# Meiosis 1 arrest protein (M1AP), Homo sapiens

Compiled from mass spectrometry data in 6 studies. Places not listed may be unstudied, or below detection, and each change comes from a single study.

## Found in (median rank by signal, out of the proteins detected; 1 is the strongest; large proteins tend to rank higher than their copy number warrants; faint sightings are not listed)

  HCT116 cells [#5200 of 9000 (2 studies, 4200 to 6200)]
  1321N1 cells [#6500 of 11000 (1 study)]

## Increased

  500 nM decitabine vs untreated — human SKOV3-IP1 ovarian cancer cells — quantified only in decitabine (n=3)

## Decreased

  CB039 (24 h) vs DMSO — human HCT-116 colon cancer cells — 2.1x (n=4)
  CB093 (24 h) vs DMSO — human HCT-116 colon cancer cells — 1.7x (n=4)
  auxin-induced UPF1 depletion (18 h) vs DMSO — human HCT116 cells with auxin-inducible degron-tagged UPF1 — 1.5x (n=5)
  PHD2 and GSTP1 double knockout vs control — human HT29 colorectal cancer cells — 1.7x (n=3)